Pseudomonas aeruginosa PA1451 (TPM domain-containing protein) [Q9I3Q0]

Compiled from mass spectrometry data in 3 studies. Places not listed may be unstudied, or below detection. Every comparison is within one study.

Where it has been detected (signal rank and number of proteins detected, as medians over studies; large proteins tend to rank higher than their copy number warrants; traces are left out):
cultured cells (Pseudomonas aeruginosa with Pseudomonas phage WCHPA-P1) [no. 1800 of 3400 (1 study)]
cultured cells [no. 2600 of 3900 (1 study)]

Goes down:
Pseudomonas aeruginosa PAO1 cells; 10 µM D3 vs DMSO: 1.7× (n=4)